IF3_C domain-containing protein (PLEOSDRAFT_1102869), Pleurotus ostreatus [A0A067NLQ8]

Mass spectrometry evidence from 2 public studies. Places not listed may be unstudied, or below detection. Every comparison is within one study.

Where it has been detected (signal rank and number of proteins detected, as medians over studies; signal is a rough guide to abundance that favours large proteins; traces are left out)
cultured cells; no. 2300 of 3900 (1 study)

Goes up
xylose only vs glucose only as carbon source [Pleurotus ostreatus mycelium grown in submerged culture]: 2.1-fold (n=2)
30% glucose/70% xylose vs glucose only as carbon source [Pleurotus ostreatus mycelium grown in submerged culture]: 1.7-fold (n=2)